Hordeum vulgare A0A287J8A4, Uncharacterized protein

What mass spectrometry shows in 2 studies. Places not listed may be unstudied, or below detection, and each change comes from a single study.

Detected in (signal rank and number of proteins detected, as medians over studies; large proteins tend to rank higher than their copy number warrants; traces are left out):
• root | #89 of 1900 (1 study)
• shoot | #140 of 1800 (1 study)
• root tip | #590 of 3900 (1 study)

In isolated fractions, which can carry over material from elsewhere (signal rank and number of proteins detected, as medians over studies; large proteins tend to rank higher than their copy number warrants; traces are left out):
• root tip, chromosome-depleted fraction | #490 of 4200 (1 study)
• root tip, chromosomes | #460 of 3400 (1 study)